**PSMB4 Proteasome subunit beta, Chlorocebus sabaeus [A0A0D9S5T8]**

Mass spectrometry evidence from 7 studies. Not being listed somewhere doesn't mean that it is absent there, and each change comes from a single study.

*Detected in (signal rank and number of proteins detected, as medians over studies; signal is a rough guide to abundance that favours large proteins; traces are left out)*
• COS-7 cells [rank 960 of 7900 (1 study)]
• Vero E6 cells (Chlorocebus sabaeus with Severe acute respiratory syndrome coronavirus 2) [rank 530 of 2000 (6 studies, 230 to 2900)]
• Vero E6 cells [rank 3300 of 6100 (1 study)]